== Caenorhabditis elegans CELE_H03E18.1 Apple domain-containing protein ==

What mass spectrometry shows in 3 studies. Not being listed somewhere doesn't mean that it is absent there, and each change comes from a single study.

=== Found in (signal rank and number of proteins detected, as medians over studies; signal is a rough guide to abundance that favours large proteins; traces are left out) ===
- whole animal: #1900 of 4300 (1 study)
- young adult: #2600 of 4900 (1 study)

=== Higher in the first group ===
- whole daf-2(e1370) mutant Caenorhabditis elegans larvae; L3 larvae (exiting dauer) vs dauer larvae: quantified only in L3 larva (n=3)